# SOCS7 Suppressor of cytokine signaling 7 in Homo sapiens

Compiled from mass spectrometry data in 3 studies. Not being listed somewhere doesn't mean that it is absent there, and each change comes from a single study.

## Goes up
- cultured human cells | covalent PIN1 inhibitor CL41 vs DMSO | 1.3x (n=2)
- cultured human cells | covalent PIN1 inhibitor CL71 vs DMSO | 1.5x (n=2)
- human HEK293T cells | MLN4924 vs DMSO in cysteine-free medium | 3x (n=4)

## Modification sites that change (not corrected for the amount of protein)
- T307 phosphorylation (O14512): human BT-474 cells | 10% serum (10 min) vs untreated | 4x lower (n=4)